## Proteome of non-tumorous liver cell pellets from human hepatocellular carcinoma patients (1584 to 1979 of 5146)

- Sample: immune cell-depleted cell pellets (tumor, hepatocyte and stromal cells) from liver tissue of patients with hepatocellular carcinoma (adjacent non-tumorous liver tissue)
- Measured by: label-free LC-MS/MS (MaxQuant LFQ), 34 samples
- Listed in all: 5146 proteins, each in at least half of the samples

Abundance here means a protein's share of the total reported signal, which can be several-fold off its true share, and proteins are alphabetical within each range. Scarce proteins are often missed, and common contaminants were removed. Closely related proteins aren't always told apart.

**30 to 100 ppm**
Kynurenine/alpha-aminoadipate aminotransferase, mitochondrial (AADAT) [Q8N5Z0]; ABC-type organic anion transporter ABCA8 (ABCA8) [O94911]; ATP-binding cassette sub-family B member 10, mitochondrial (ABCB10) [Q9NRK6]; ATP-binding cassette sub-family E member 1 (ABCE1) [P61221]; ATP-binding cassette sub-family F member 1 (ABCF1) [Q8NE71]; sn-1-specific diacylglycerol lipase ABHD11 (ABHD11) [Q8NFV4]; Phosphatidylserine lipase ABHD16A (ABHD16A) [O95870]; Monoacylglycerol lipase ABHD6 (ABHD6) [Q9BV23]; Isobutyryl-CoA dehydrogenase, mitochondrial (ACAD8) [Q9UKU7]; Long-chain specific acyl-CoA dehydrogenase, mitochondrial (ACADL) [P28330]; Acyl-CoA-binding domain-containing protein 5 (ACBD5) [Q5T8D3]; Alpha-adducin (ADD1) [P35611]; Adenylosuccinate lyase (ADSL) [P30566]; Afadin (AFDN) [P55196]; 1-acyl-sn-glycerol-3-phosphate acyltransferase gamma (AGPAT3) [Q9NRZ7]; Androgen-induced gene 1 protein (AIG1) [Q9NVV5]; RAC-alpha serine/threonine-protein kinase (AKT1) [P31749]; Aldehyde dehydrogenase family 16 member A1 (ALDH16A1) [Q8IZ83]; Alpha-1,3/1,6-mannosyltransferase ALG2 (ALG2) [Q9H553]; AMP deaminase 2 (AMPD2) [Q01433]; Acidic leucine-rich nuclear phosphoprotein 32 family member B (ANP32B) [Q92688]; Annexin A3 (ANXA3) [P12429]; Apolipoprotein A-II (APOA2) [P02652]; Apolipoprotein C-II (APOC2) [P02655]; MICOS complex subunit MIC27 (APOOL) [Q6UXV4]; Brefeldin A-inhibited guanine nucleotide-exchange protein 2 (ARFGEF2) [Q9Y6D5]; Rho guanine nucleotide exchange factor 10-like protein (ARHGEF10L) [Q9HCE6]; ADP-ribosylation factor-like protein 1 (ARL1) [P40616]; Arsenite methyltransferase (AS3MT) [Q9HBK9].
Outer mitochondrial transmembrane helix translocase (ATAD1) [Q8NBU5]; Endoplasmic reticulum transmembrane helix translocase (ATP13A1) [Q9HD20]; ATPase inhibitor, mitochondrial (ATP5IF1) [Q9UII2]; V-type proton ATPase subunit C 1 (ATP6V1C1) [P21283]; V-type proton ATPase subunit E 1 (ATP6V1E1) [P36543]; Zinc-alpha-2-glycoprotein (AZGP1) [P25311]; Tyrosine-protein kinase BAZ1B (BAZ1B) [Q9UIG0]; Bcl-2-like protein 13 (BCL2L13) [Q9BXK5]; BH3-interacting domain death agonist (BID) [P55957]; Bisphosphoglycerate mutase (BPGM) [P07738]; Mitotic checkpoint protein BUB3 (BUB3) [O43684]; Complement C1s subcomponent (C1S) [P09871]; Complement C4-A (C4A) [P0C0L4]; Complement component C6 (C6) [P13671]; Complement component C7 (C7) [P10643]; Complement component C8 beta chain (C8B) [P07358]; Calcyclin-binding protein (CACYBP) [Q9HB71]; Caldesmon (CALD1) [Q05682]; Calumenin (CALU) [O43852]; Calcium/calmodulin-dependent protein kinase type II subunit delta (CAMK2D) [Q13557]; Calpain-5 (CAPN5) [O15484]; Cysteine--tRNA ligase, cytoplasmic (CARS1) [P49589]; Probable cysteine--tRNA ligase, mitochondrial (CARS2) [Q9HA77]; Peripheral plasma membrane protein CASK (CASK) [O14936]; Caveolin-1 (CAV1) [Q03135]; Cell cycle and apoptosis regulator protein 2 (CCAR2) [Q8N163]; Copper chaperone for superoxide dismutase (CCS) [O14618]; Platelet glycoprotein 4 (CD36) [P16671]; HLA class II histocompatibility antigen gamma chain (CD74) [P04233].
CUGBP Elav-like family member 1 (CELF1) [Q92879]; CFI [A0A2R8Y3M9]; Chromodomain-helicase-DNA-binding protein 4 (CHD4) [Q14839]; Chitinase domain-containing protein 1 (CHID1) [Q9BWS9]; CCR4-NOT transcription complex subunit 1 (CNOT1) [A5YKK6]; Cytochrome c oxidase assembly factor 3 homolog, mitochondrial (COA3) [Q9Y2R0]; Cordon-bleu protein-like 1 (COBLL1) [Q53SF7]; Collagen alpha-1(I) chain (COL1A1) [P02452]; COP9 signalosome complex subunit 5 (COPS5) [Q92905]; Cytochrome c oxidase subunit 6A1, mitochondrial (COX6A1) [P12074]; Cysteine-rich protein 2 (CRIP2) [P52943]; Adapter molecule crk (CRK) [P46108]; Crk-like protein (CRKL) [P46109]; Cartilage-associated protein (CRTAP) [O75718]; Ketimine reductase mu-crystallin (CRYM) [Q14894]; Cysteine and glycine-rich protein 1 (CSRP1) [P21291]; C-terminal-binding protein 1 (CTBP1) [Q13363]; Pro-cathepsin H (CTSH) [P09668]; Cathepsin S (CTSS) [P25774]; Cullin-3 (CUL3) [Q13618]; Cytochrome P450 3A7 (CYP3A7) [P24462]; Cytochrome P450 4F12 (CYP4F12) [Q9HCS2]; CYFIP-related Rac1 interactor B (CYRIB) [Q9NUQ9]; CXXC motif containing zinc binding protein (CZIB) [Q9NWV4]; D-2-hydroxyglutarate dehydrogenase, mitochondrial (D2HGDH) [Q8N465]; DCN1-like protein 1 (DCUN1D1) [Q96GG9]; Probable ATP-dependent RNA helicase DDX46 (DDX46) [Q7L014]; Deoxyribose-phosphate aldolase (DERA) [Q9Y315]; Dihydroorotate dehydrogenase (quinone), mitochondrial (DHODH) [Q02127].
ATP synthase subunit s, mitochondrial (DMAC2L) [Q99766]; DnaJ homolog subfamily B member 1 (DNAJB1) [P25685]; DnaJ homolog subfamily C member 13 (DNAJC13) [O75165]; DnaJ homolog subfamily C member 3 (DNAJC3) [Q13217]; Dolichol-phosphate mannosyltransferase subunit 1 (DPM1) [O60762]; Dermatopontin (DPT) [Q07507]; Developmentally-regulated GTP-binding protein 1 (DRG1) [Q9Y295]; E3 ubiquitin-protein ligase DTX3L (DTX3L) [Q8TDB6]; Nondiscriminating glutamyl-tRNA synthetase EARS2, mitochondrial (EARS2) [Q5JPH6]; Proteasome adapter and scaffold protein ECM29 (ECPAS) [Q5VYK3]; Eukaryotic translation elongation factor 1 epsilon-1 (EEF1E1) [O43324]; Epidermal growth factor receptor (EGFR) [P00533]; EH domain-containing protein 4 (EHD4) [Q9H223]; Translation initiation factor eIF2B subunit alpha (EIF2B1) [Q14232]; Eukaryotic translation initiation factor 3 subunit H (EIF3H) [O15372]; Eukaryotic translation initiation factor 4E (EIF4E) [P06730]; Eukaryotic translation initiation factor 5B (EIF5B) [O60841]; Eukaryotic translation initiation factor 6 (EIF6) [P56537]; ER membrane protein complex subunit 1 (EMC1) [Q8N766]; EMILIN-1 (EMILIN1) [Q9Y6C2]; Echinoderm microtubule-associated protein-like 2 (EML2) [O95834]; Mitochondrial enolase superfamily member 1 (ENOSF1) [Q7L5Y1]; Epidermal growth factor receptor kinase substrate 8-like protein 2 (EPS8L2) [Q9H6S3]; Ergosterol biosynthetic protein 28 homolog (ERG28) [Q9UKR5]; Enhancer of rudimentary homolog (ERH) [P84090]; Endoplasmic reticulum metallopeptidase 1 (ERMP1) [Q7Z2K6]; Extended synaptotagmin-2 (ESYT2) [A0FGR8]; Exocyst complex component 3-like protein 4 (EXOC3L4) [Q17RC7]; Protein NOXP20 (FAM114A1) [Q8IWE2].
Fibulin-5 (FBLN5) [Q9UBX5]; Squalene synthase (FDFT1) [P37268]; Peptidyl-prolyl cis-trans isomerase FKBP11 (FKBP11) [Q9NYL4]; Peptidyl-prolyl cis-trans isomerase FKBP1A (FKBP1A) [P62942]; Dimethylaniline monooxygenase [N-oxide-forming] 4 (FMO4) [P31512]; Ras GTPase-activating protein-binding protein 1 (G3BP1) [Q13283]; N-acetylgalactosamine kinase (GALK2) [Q01415]; Cytosolic beta-glucosidase (GBA3) [Q9H227]; Grancalcin (GCA) [P28676]; Glucokinase regulatory protein (GCKR) [Q14397]; Glutamate--cysteine ligase regulatory subunit (GCLM) [P48507]; ATPase GET3 (GET3) [O43681]; Vitamin K-dependent gamma-carboxylase (GGCX) [P38435]; Growth hormone-inducible transmembrane protein (GHITM) [Q9H3K2]; GTPase IMAP family member 4 (GIMAP4) [Q9NUV9]; Glutaredoxin-related protein 5, mitochondrial (GLRX5) [Q86SX6]; Glia maturation factor gamma (GMFG) [O60234]; GMP reductase 2 (GMPR2) [Q9P2T1]; Guanine nucleotide-binding protein G(q) subunit alpha (GNAQ) [P50148]; Guanine nucleotide-binding protein G(I)/G(S)/G(O) subunit gamma-12 (GNG12) [Q9UBI6]; Glucosamine-6-phosphate deaminase 1 (GNPDA1) [P46926]; COP9 signalosome complex subunit 1 (GPS1) [Q13098]; Gasdermin-D (GSDMD) [P57764]; Glycogen [starch] synthase, muscle (GYS1) [P13807]; Histone H2A type 2-B (H2AC21) [Q8IUE6]; Factor VII-activating protease (HABP2) [Q14520]; Histidine--tRNA ligase, mitochondrial (HARS2) [P49590]; HBA2 [G3V1N2]; Histone deacetylase 1 (HDAC1) [Q13547].
Heme-binding protein 2 (HEBP2) [Q9Y5Z4]; HLA class I histocompatibility antigen, B alpha chain (HLA-B) [P01889]; Signal peptide peptidase (HM13) [Q8TCT9]; Heterogeneous nuclear ribonucleoprotein H2 (HNRNPH2) [P55795]; Heterogeneous nuclear ribonucleoprotein H3 (HNRNPH3) [P31942]; Hypoxanthine-guanine phosphoribosyltransferase (HPRT1) [P00492]; 3 beta-hydroxysteroid dehydrogenase type 7 (HSD3B7) [Q9H2F3]; Heat shock protein beta-6 (HSPB6) [O14558]; Serine protease HTRA2, mitochondrial (HTRA2) [O43464]; Isocitrate dehydrogenase [NAD] subunit gamma, mitochondrial (IDH3G) [P51553]; Gamma-interferon-inducible lysosomal thiol reductase (IFI30) [P13284]; Antiviral innate immune response effector IFIT1 (IFIT1) [P09914]; Interferon-induced protein with tetratricopeptide repeats 3 (IFIT3) [O14879]; Immunoglobulin heavy variable 3-74 (IGHV3-74/IGHV3-66/IGHV3-53) [A0A0B4J1X5]; Immunoglobulin heavy variable 4-34 (IGHV4-34/IGHV4-30-4/IGHV4-61/…) [P06331]; Inverted formin-2 (INF2) [Q27J81]; Importin-9 (IPO9) [Q96P70]; IST1 homolog (IST1) [P53990]; Integrin alpha-V (ITGAV) [P06756]; 3-ketodihydrosphingosine reductase (KDSR) [Q06136]; Kinesin-like protein KIF21A (KIF21A) [Q7Z4S6]; Kinesin-1 heavy chain (KIF5B) [P33176]; Importin subunit alpha-5 (KPNA1) [P52294]; Importin subunit alpha-3 (KPNA4) [O00629]; GTPase KRas (KRAS) [P01116]; Kynurenine--oxoglutarate transaminase 3 (KYAT3) [Q6YP21]; Glutathione S-transferase LANCL1 (LANCL1) [O43813]; Leucine--tRNA ligase, mitochondrial (LARS2) [Q15031]; Lipopolysaccharide-binding protein (LBP) [P18428].
LETM1 domain-containing protein 1 (LETMD1) [Q6P1Q0]; Leucine-rich repeat-containing protein 40 (LRRC40) [Q9H9A6]; Dolichyl-diphosphooligosaccharide--protein glycosyltransferase subunit MAGT1 (MAGT1) [Q9H0U3]; m-AAA protease-interacting protein 1, mitochondrial (MAIP1) [Q8WWC4]; Mesencephalic astrocyte-derived neurotrophic factor (MANF) [P55145]; Mitogen-activated protein kinase 14 (MAPK14) [Q16539]; Microtubule-associated protein RP/EB family member 2 (MAPRE2) [Q15555]; Cell surface glycoprotein MUC18 (MCAM) [P43121]; Mini-chromosome maintenance complex-binding protein (MCMBP) [Q9BTE3]; NADP-dependent malic enzyme (ME1) [P48163]; Enoyl-[acyl-carrier-protein] reductase, mitochondrial (MECR) [Q9BV79]; Methionine aminopeptidase 2 (METAP2) [P50579]; Microfibrillar-associated protein 2 (MFAP2) [P55001]; Mitofusin-2 (MFN2) [O95140]; Alpha-1,3-mannosyl-glycoprotein 2-beta-N-acetylglucosaminyltransferase (MGAT1) [P26572]; Methylated-DNA--protein-cysteine methyltransferase (MGMT) [P16455]; Mitochondrial intermediate peptidase (MIPEP) [Q99797]; Helicase MOV-10 (MOV10) [Q9HCE1]; Large ribosomal subunit protein mL46 (MRPL46) [Q9H2W6]; Cytochrome c oxidase subunit 3 (MT-CO3) [P00414]; Mitochondrial amidoxime-reducing component 1 (MTARC1) [Q5VT66]; Mitochondrial carrier homolog 1 (MTCH1) [Q9NZJ7]; Protein LYRIC (MTDH) [Q86UE4]; Myotrophin (MTPN) [P58546]; Exosome RNA helicase MTR4 (MTREX) [P42285]; Metaxin-1 (MTX1) [Q13505]; Myb-binding protein 1A (MYBBP1A) [Q9BQG0]; N-alpha-acetyltransferase 15, NatA auxiliary subunit (NAA15) [Q9BXJ9]; N-acylethanolamine-hydrolyzing acid amidase (NAAA) [Q02083].
Nascent polypeptide-associated complex subunit alpha, muscle-specific form (NACA) [E9PAV3]; Nucleosome assembly protein 1-like 4 (NAP1L4) [Q99733]; Gamma-soluble NSF attachment protein (NAPG) [Q99747]; Nuclear autoantigenic sperm protein (NASP) [P49321]; NAD(P)H-hydrate epimerase (NAXE) [Q8NCW5]; NBAS subunit of NRZ tethering complex (NBAS) [A2RRP1]; Nuclear cap-binding protein subunit 1 (NCBP1) [Q09161]; Protein NDRG1 (NDRG1) [Q92597]; NADH dehydrogenase [ubiquinone] 1 alpha subcomplex subunit 11 (NDUFA11) [Q86Y39]; NADH dehydrogenase [ubiquinone] 1 alpha subcomplex subunit 7 (NDUFA7) [O95182]; NADH dehydrogenase [ubiquinone] 1 beta subcomplex subunit 5, mitochondrial (NDUFB5) [O43674]; NADH dehydrogenase [ubiquinone] 1 subunit C2 (NDUFC2/NDUFC2-KCTD14) [O95298]; NADH dehydrogenase [ubiquinone] iron-sulfur protein 4, mitochondrial (NDUFS4) [O43181]; NADH dehydrogenase [ubiquinone] iron-sulfur protein 7, mitochondrial (NDUFS7) [O75251]; NADH dehydrogenase [ubiquinone] iron-sulfur protein 8, mitochondrial (NDUFS8) [O00217]; Nuclear factor NF-kappa-B p105 subunit (NFKB1) [P19838]; Cysteine desulfurase (NFS1) [Q9Y697]; Na(+)/H(+) exchange regulatory cofactor NHE-RF1 (NHERF1) [O14745]; NHL repeat-containing protein 2 (NHLRC2) [Q8NBF2]; Nucleoside diphosphate kinase 3 (NME3) [Q13232]; Glycylpeptide N-tetradecanoyltransferase 1 (NMT1) [P30419]; NPC intracellular cholesterol transporter 2 (NPC2) [P61916]; Nuclear protein localization protein 4 homolog (NPLOC4) [Q8TAT6]; RNA cytosine C(5)-methyltransferase NSUN2 (NSUN2) [Q08J23]; Cytosolic purine 5'-nucleotidase (NT5C2) [P49902]; 5'-nucleotidase domain-containing protein 1 (NT5DC1) [Q5TFE4]; 5'-nucleotidase (NT5E) [P21589]; Nucleoside diphosphate-linked moiety X motif 6 (NUDT6) [P53370]; Nuclear mitotic apparatus protein 1 (NUMA1) [Q14980].
Nuclear pore complex protein Nup205 (NUP205) [Q92621]; Nuclear transport factor 2 (NUTF2) [P61970]; 2'-5'-oligoadenylate synthase 2 (OAS2) [P29728]; 2'-5'-oligoadenylate synthase 3 (OAS3) [Q9Y6K5]; Oligosaccharyltransferase complex subunit OSTC (OSTC) [Q9NRP0]; Osteoclast-stimulating factor 1 (OSTF1) [Q92882]; Serine/threonine-protein kinase OSR1 (OXSR1) [O95747]; Polyadenylate-binding protein 4 (PABPC4) [Q13310]; Protein kinase C and casein kinase substrate in neurons protein 3 (PACSIN3) [Q9UKS6]; Platelet-activating factor acetylhydrolase IB subunit alpha2 (PAFAH1B2) [P68402]; Platelet-activating factor acetylhydrolase IB subunit alpha1 (PAFAH1B3) [Q15102]; Serine/threonine-protein kinase PAK 2 (PAK2) [Q13177]; PDZ and LIM domain protein 1 (PDLIM1) [O00151]; Pyridoxal-dependent decarboxylase domain-containing protein 1 (PDXDC1) [Q6P996]; Na(+)/H(+) exchange regulatory cofactor NHE-RF3 (PDZK1) [Q5T2W1]; Platelet factor 4 (PF4) [P02776]; Phosphoribosylformylglycinamidine synthase (PFAS) [O15067]; Phytanoyl-CoA dioxygenase domain-containing protein 1 (PHYHD1) [Q5SRE7]; Phosphatidylinositol 5-phosphate 4-kinase type-2 alpha (PIP4K2A) [P48426]; Phospholipase A-2-activating protein (PLAA) [Q9Y263]; 5'-3' exonuclease PLD3 (PLD3) [Q8IV08]; Phosphomannomutase 2 (PMM2) [O15305]; Protein phosphatase 1A (PPM1A) [P35813]; Protoporphyrinogen oxidase (PPOX) [P50336]; Serine/threonine-protein phosphatase 2A 55 kDa regulatory subunit B alpha isoform (PPP2R2A) [P63151]; Palmitoyl-protein thioesterase 1 (PPT1) [P50897]; Guanine nucleotide-exchange factor SEC12 (PREB) [Q9HCU5]; 5'-AMP-activated protein kinase subunit beta-2 (PRKAB2) [O43741]; Vitamin K-dependent protein S (PROS1) [P07225].
Phosphoribosyl pyrophosphate synthase-associated protein 2 (PRPSAP2) [O60256]; Proteasome subunit beta type-7 (PSMB7) [Q99436]; 26S proteasome non-ATPase regulatory subunit 14 (PSMD14) [O00487]; Proteasome inhibitor PI31 subunit (PSMF1) [Q92530]; Prostaglandin reductase 2 (PTGR2) [Q8N8N7]; Tyrosine-protein phosphatase non-receptor type 11 (PTPN11) [Q06124]; Poly(U)-binding-splicing factor PUF60 (PUF60) [Q9UHX1]; Transcriptional activator protein Pur-alpha (PURA) [Q00577]; Apoptosis-associated speck-like protein containing a CARD (PYCARD) [Q9ULZ3]; Queuosine 5'-phosphate N-glycosylase/hydrolase (QNG1) [Q5T6V5]; Ras-related protein Rab-21 (RAB21) [Q9UL25]; Rab3 GTPase-activating protein non-catalytic subunit (RAB3GAP2) [Q9H2M9]; Rac family small GTPase 2 (RAC2) [B1AH77]; UV excision repair protein RAD23 homolog A (RAD23A) [P54725]; RNA-binding protein Raly (RALY) [Q9UKM9]; E3 SUMO-protein ligase RanBP2 (RANBP2) [P49792]; Ras-related protein Rap-2c (RAP2C) [Q9Y3L5]; RNA-binding protein 39 (RBM39) [Q14498]; RNA-binding protein 8A (RBM8A) [Q9Y5S9]; Retinol dehydrogenase 10 (RDH10) [Q8IZV5]; Antiviral innate immune response receptor RIG-I (RIGI) [O95786]; Eosinophil cationic protein (RNASE3) [P12724]; Replication protein A 70 kDa DNA-binding subunit (RPA1) [P27694]; Ribosomal protein eL42-like (RPL36AL/RPL36A) [Q969Q0]; Small ribosomal subunit protein eS4, Y isoform 1 (RPS4Y1) [P22090]; Ras-related protein R-Ras (RRAS) [P10301]; Protein S100-A10 (S100A10) [P60903]; Protein S100-A12 (S100A12) [P80511]; Protein S100-A13 (S100A13) [Q99584].
Protein S100-A16 (S100A16) [Q96FQ6]; Serine--tRNA ligase, mitochondrial (SARS2) [Q9NP81]; Thialysine N-epsilon-acetyltransferase (SAT2) [Q96F10]; Scavenger receptor class B member 1 (SCARB1) [Q8WTV0]; Sec1 family domain-containing protein 1 (SCFD1) [Q8WVM8]; N-terminal kinase-like protein (SCYL1) [Q96KG9]; Serine dehydratase-like (SDSL) [Q96GA7]; Signal peptidase complex catalytic subunit SEC11A (SEC11A) [P67812]; Protein adenylyltransferase SelO, mitochondrial (SELENOO) [Q9BVL4]; O-phosphoseryl-tRNA(Sec) selenium transferase (SEPSECS) [Q9HD40]; Septin-10 (SEPTIN10) [Q9P0V9]; Sideroflexin-2 (SFXN2) [Q96NB2]; Sphingosine-1-phosphate lyase 1 (SGPL1) [O95470]; SH3 domain-binding glutamic acid-rich-like protein 3 (SH3BGRL3) [Q9H299]; NAD-dependent protein deacylase sirtuin-5, mitochondrial (SIRT5) [Q9NXA8]; Superkiller complex protein 3 (SKIC3) [Q6PGP7]; Solute carrier family 25 member 16 (SLC25A16) [P16260]; Mitochondrial glutamate carrier 1 (SLC25A22) [Q9H936]; Mitochondrial adenyl nucleotide antiporter SLC25A24 (SLC25A24) [Q6NUK1]; Mitochondrial coenzyme A transporter SLC25A42 (SLC25A42) [Q86VD7]; Long-chain fatty acid transport protein 3 (SLC27A3) [Q5K4L6]; Solute carrier family 2, facilitated glucose transporter member 1 (SLC2A1) [P11166]; Glucose-6-phosphate exchanger SLC37A4 (SLC37A4) [O43826]; U1 small nuclear ribonucleoprotein 70 kDa (SNRNP70) [P08621]; U2 small nuclear ribonucleoprotein A' (SNRPA1) [P09661]; Small nuclear ribonucleoprotein Sm D2 (SNRPD2) [P62316]; Small nuclear ribonucleoprotein Sm D3 (SNRPD3) [P62318]; Sorting nexin-1 (SNX1) [Q13596]; Sorting nexin-27 (SNX27) [Q96L92].
Sorting nexin-6 (SNX6) [Q9UNH7]; Sorting nexin-9 (SNX9) [Q9Y5X1]; Sorbin and SH3 domain-containing protein 2 (SORBS2) [O94875]; Nuclear autoantigen Sp-100 (SP100) [P23497]; SPATS2-like protein (SPATS2L) [Q9NUQ6]; Signal recognition particle subunit SRP54 (SRP54) [P61011]; Serrate RNA effector molecule homolog (SRRT) [Q9BXP5]; Serine/arginine-rich splicing factor 1 (SRSF1) [Q07955]; Serine/arginine-rich splicing factor 6 (SRSF6) [Q13247]; Serine/arginine-rich splicing factor 7 (SRSF7) [Q16629]; Stabilin-1 (STAB1) [Q9NY15]; Signal transducer and activator of transcription 2 (STAT2) [P52630]; Stromal interaction molecule 1 (STIM1) [Q13586]; Activated RNA polymerase II transcriptional coactivator p15 (SUB1) [P53999]; Protein SGT1 homolog (SUGT1) [Q9Y2Z0]; Sulfotransferase 1B1 (SULT1B1) [O43704]; Inactive C-alpha-formylglycine-generating enzyme 2 (SUMF2) [Q8NBJ7]; SUN domain-containing protein 2 (SUN2) [Q9UH99]; FACT complex subunit SPT16 (SUPT16H) [Q9Y5B9]; Nesprin-2 (SYNE2) [Q8WXH0]; Tapasin (TAPBP) [O15533]; TAR DNA-binding protein 43 (TARDBP) [Q13148]; Threonine--tRNA ligase, mitochondrial (TARS2) [Q9BW92]; TBC1 domain family member 24 (TBC1D24) [Q9ULP9]; Thromboxane-A synthase (TBXAS1) [P24557]; Protein TFG (TFG) [Q92734]; Thyroid hormone receptor-associated protein 3 (THRAP3) [Q9Y2W1]; THUMP domain-containing protein 1 (THUMPD1) [Q9NXG2]; Thy-1 membrane glycoprotein (THY1) [P04216].
Mitochondrial import inner membrane translocase subunit TIM50 (TIMM50) [Q3ZCQ8]; Mitochondrial import inner membrane translocase subunit Tim9 (TIMM9) [Q9Y5J7]; Metalloproteinase inhibitor 3 (TIMP3) [P35625]; Tight junction protein 1 (TJP1) [Q07157]; Transmembrane emp24 domain-containing protein 4 (TMED4) [Q7Z7H5]; Transmembrane protein 126A (TMEM126A) [Q9H061]; Tropomodulin-3 (TMOD3) [Q9NYL9]; Thymosin beta-4 (TMSB4X) [P62328]; Thioredoxin-related transmembrane protein 1 (TMX1) [Q9H3N1]; Tenascin XB (TNXB) [A0A3B3ISX9]; Toll-interacting protein (TOLLIP) [Q9H0E2]; Mitochondrial import receptor subunit TOM40 homolog (TOMM40) [O96008]; DNA topoisomerase 1 (TOP1) [P11387]; DNA topoisomerase 2-beta (TOP2B) [Q02880]; Torsin-1A-interacting protein 1 (TOR1AIP1) [Q5JTV8]; Tropomyosin 1 (TPM1) [Q6ZN40]; Tropomyosin alpha-4 chain (TPM4) [P67936]; Nucleoprotein TPR (TPR) [P12270]; Transformer-2 protein homolog beta (TRA2B) [P62995]; Thyroid receptor-interacting protein 6 (TRIP6) [Q15654]; tRNA methyltransferase 10 homolog C (TRMT10C) [Q7L0Y3]; Elongation factor Ts, mitochondrial (TSFM) [P43897]; Translin (TSN) [Q15631]; Translin-associated protein X (TSNAX) [Q99598]; Tetratricopeptide repeat protein 36 (TTC36) [A6NLP5]; Tubulin--tyrosine ligase-like protein 12 (TTLL12) [Q14166]; Titin (TTN) [Q8WZ42]; Tubulin beta-6 chain (TUBB6) [Q9BUF5]; Thioredoxin, mitochondrial (TXN2) [Q99757].
Splicing factor U2AF 35 kDa subunit (U2AF1) [Q01081]; Splicing factor U2AF 65 kDa subunit (U2AF2) [P26368]; SUMO-activating enzyme subunit 2 (UBA2) [Q9UBT2]; Ubiquitin-like modifier-activating enzyme 7 (UBA7) [P41226]; Ubiquitin-conjugating enzyme E2 D2 (UBE2D2/UBE2D3) [P62837]; Ubiquitin carboxyl-terminal hydrolase isozyme L3 (UCHL3) [P15374]; Ubiquitin carboxyl-terminal hydrolase isozyme L5 (UCHL5) [Q9Y5K5]; Utrophin (UTRN) [P46939]; Protein VAC14 homolog (VAC14) [Q08AM6]; Vesicle-associated membrane protein-associated protein A (VAPA) [Q9P0L0]; Vasodilator-stimulated phosphoprotein (VASP) [P50552]; Guanine nucleotide exchange factor VAV2 (VAV2) [P52735]; Vitamin K epoxide reductase complex subunit 1 (VKORC1) [Q9BQB6]; VPS35 endosomal protein-sorting factor-like (VPS35L) [Q7Z3J2]; Vacuolar protein-sorting-associated protein 36 (VPS36) [Q86VN1]; Vacuolar protein sorting-associated protein 4B (VPS4B) [O75351]; Vacuolar protein sorting-associated protein VTA1 homolog (VTA1) [Q9NP79]; Exportin-7 (XPO7) [Q9UIA9]; CAAX prenyl protease 1 homolog (ZMPSTE24) [O75844].